WD repeat-containing protein JIP5 (JIP5), Saccharomyces cerevisiae

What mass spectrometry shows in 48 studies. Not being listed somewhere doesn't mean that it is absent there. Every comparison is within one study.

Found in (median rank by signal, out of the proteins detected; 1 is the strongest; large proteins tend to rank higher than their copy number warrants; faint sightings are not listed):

* cultured cells [no. 1700 of 3600 (42 studies, middle half 1300 to 2200)]

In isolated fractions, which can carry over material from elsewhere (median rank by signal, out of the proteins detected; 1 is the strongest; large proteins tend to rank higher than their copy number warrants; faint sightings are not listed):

* cultured cells, ER membranes, Rtn1 immunoisolation [no. 370 of 1600 (1 study)]
* cultured cells, crude membranes [no. 540 of 3500 (1 study)]
* cultured cells, chromatin [no. 820 of 4000 (1 study)]
* cultured cells, nucleus [no. 880 of 3400 (1 study)]

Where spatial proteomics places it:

* nucleus [yeast cells]

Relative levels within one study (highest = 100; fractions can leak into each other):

* fractions of cultured cells: ER membranes, Rtn1 immunoisolation 100, crude membranes 41, whole 20, carbonate-washed membranes 12
* fractions of cultured cells: 78,000 g pellet 100, 24,000 g pellet 72, 12,000 g pellet 55, 6,000 g pellet 48, down to 3,000 g pellet 37

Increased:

* Saccharomyces cerevisiae cells | 2 h recovery vs YPE growth, wild type | 2x (n=3)
* Saccharomyces cerevisiae BY4741 yeast cells | spe1 deletion vs wild type, both under 6 h nitrogen starvation | 2x (n=4)
* Saccharomyces cerevisiae W303-derived yeast cells | atg13 deletion vs wild type, both under nitrogen starvation | 1.6x (n=3)

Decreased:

* chromatin fraction of alpha-factor G1-arrested Saccharomyces cerevisiae cells | Zeocin vs untreated, in wild-type cells | 1.3x (n=3)
* whole-cell homogenate of Saccharomyces cerevisiae (strain SSY122) cells grown in SCD medium | 2 ug/ml tunicamycin (3 h) vs untreated | 1.8x (n=3)
* Saccharomyces cerevisiae cells | ethanol vs glucose as carbon source, wild type | 1.9x (n=4)
* whole cells of Saccharomyces cerevisiae strain BY4741 | oleate vs glucose as carbon source | 1.8x (n=4)

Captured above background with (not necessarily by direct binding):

* anti-GFP pull-downs from rapamycin-treated Saccharomyces cerevisiae cells | eGFP-Atg8 pull-down (wild-type Ede1) vs untagged control | quantified only in Atg8 with Ede1 (n=4)
* affinity purifications of Sgo1-6His-3Flag from Saccharomyces cerevisiae cells arrested in benomyl vs affinity purifications from Saccharomyces cerevisiae cells arrested in benomyl | Sgo1-6His-3Flag pull-down vs untagged control | 7.4x (n=3)